nagE2 – PTS system N-acetylglucosamine-specific EIIC component, Streptomyces coelicolor

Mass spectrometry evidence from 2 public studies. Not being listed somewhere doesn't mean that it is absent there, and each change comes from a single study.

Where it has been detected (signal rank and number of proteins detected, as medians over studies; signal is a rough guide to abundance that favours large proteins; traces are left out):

- cultured cells — #1000 of 1500 (1 study)

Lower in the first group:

- tetracycline (0.25 µg/ml, 2 h) vs untreated, in wild type [70S ribosome fractions from wild-type Streptomyces coelicolor A3(2) cells]: 2.8× (n=4)
- atrA overexpression vs empty vector, both in scbA deletion strain, 27 h [Streptomyces coelicolor A3(2) scbA deletion strains grown on solid 79NG medium]: 17× (n=3)